## PE O-18:2_22:4

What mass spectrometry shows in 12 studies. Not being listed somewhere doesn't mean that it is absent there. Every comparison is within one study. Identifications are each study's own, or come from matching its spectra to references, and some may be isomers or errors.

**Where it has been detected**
- PANC-1 cells (Homo sapiens) — 2 studies
- tongue (Homo sapiens) — 1 study
- A549 cells (Homo sapiens) — 1 study
- A549 cells (Homo sapiens with Rickettsia parkeri) — 1 study
- subcutaneous adipocytes (Homo sapiens) — 1 study
- MIA PaCa-2 cells (Homo sapiens) — 1 study
- lung airways (Mus musculus) — 1 study
- liver (Mus musculus) — 1 study
- bone marrow-derived macrophages (Mus musculus) — 1 study
- blood serum (Rattus norvegicus) — 1 study
- heart (Rattus norvegicus) — 1 study
- kidney (Rattus norvegicus) — 1 study
- lung (Rattus norvegicus) — 1 study
- liver (Rattus norvegicus) — 1 study
- brown adipose tissue (Rattus norvegicus) — 1 study
- white adipose tissue (Rattus norvegicus) — 1 study
- optic tectum (Xenopus laevis) — 1 study

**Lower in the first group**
- primary human subcutaneous white preadipocytes expanded in culture and differentiated into adipocytes; 3 days after induction of differentiation vs preadipocytes: 1.8x (n=3)